Coronin (CORO1C) in Chlorocebus sabaeus

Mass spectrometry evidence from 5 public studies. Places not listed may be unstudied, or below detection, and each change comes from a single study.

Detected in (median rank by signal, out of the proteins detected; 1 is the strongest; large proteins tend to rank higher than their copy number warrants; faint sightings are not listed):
* COS-7 cells | no. 350 of 7900 (1 study)
* Vero E6 cells (Chlorocebus sabaeus with Severe acute respiratory syndrome coronavirus 2) | no. 610 of 4300 (4 studies, 310 to 880)
* Vero E6 cells | no. 680 of 5100 (2 studies, 580 to 770)